Title: Staphylococcus aureus GP-PDE domain-containing protein (SAOUHSC_00897) [Q2FZU3]

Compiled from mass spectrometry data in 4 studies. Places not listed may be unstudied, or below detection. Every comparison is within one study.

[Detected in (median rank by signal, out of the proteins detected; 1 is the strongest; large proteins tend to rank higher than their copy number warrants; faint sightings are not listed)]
• cultured cells: no. 860 of 1600 (3 studies, 830 to 1100)

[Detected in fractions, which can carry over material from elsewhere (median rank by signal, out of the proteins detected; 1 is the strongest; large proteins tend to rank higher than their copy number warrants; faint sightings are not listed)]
• cultured cells, cell surface: no. 180 of 750 (1 study)

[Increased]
• Staphylococcus aureus USA300 JE2 strains grown in Mueller-Hinton broth; monensin-resistant mutant 1 vs susceptible parent strain: 1.7x (n=2)
• Staphylococcus aureus USA300 JE2 strains grown in Mueller-Hinton broth; monensin-resistant mutant 2 vs susceptible parent strain: 3.4x (n=2)
• Staphylococcus aureus USA300 JE2 strains grown in Mueller-Hinton broth; monensin-resistant mutant 4 vs susceptible parent strain: 1.8x (n=2)